**Temperature effect on anionic metabolites in the Antarctic sea-ice diatom Nitzschia lecointei at salinity 40**

Axenic cultures of the Antarctic sea-ice diatom Nitzschia lecointei were grown at -1 °C or 4 °C in high-salinity medium (salinity 40). Polar metabolites from filtered cells were measured by targeted HILIC LC-MS in negative ion mode. UDP-glucose feeds synthesis of chrysolaminarin, the diatom storage glucan, and glucose 6-phosphate and fructose 6-phosphate are early intermediates of glycolysis.

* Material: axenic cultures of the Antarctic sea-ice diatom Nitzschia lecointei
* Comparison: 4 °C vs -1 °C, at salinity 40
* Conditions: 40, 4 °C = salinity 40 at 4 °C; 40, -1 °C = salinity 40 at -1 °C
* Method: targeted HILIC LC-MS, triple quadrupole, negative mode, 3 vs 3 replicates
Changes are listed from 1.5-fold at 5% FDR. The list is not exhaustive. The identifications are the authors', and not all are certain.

Of 22 compounds tested, none was higher and 3 lower in “40, 4 °C” than in “40, -1 °C”.

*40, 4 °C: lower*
* UDP-glucose; 2.2-fold
* Glucose 6-phosphate; 1.7-fold
* Fructose 6-phosphate; 1.5-fold

UDP-glucose, glucose 6-phosphate and fructose 6-phosphate were lower at 4 °C. All three are linked intermediates of carbohydrate metabolism, which points to larger sugar-phosphate pools in the colder cultures.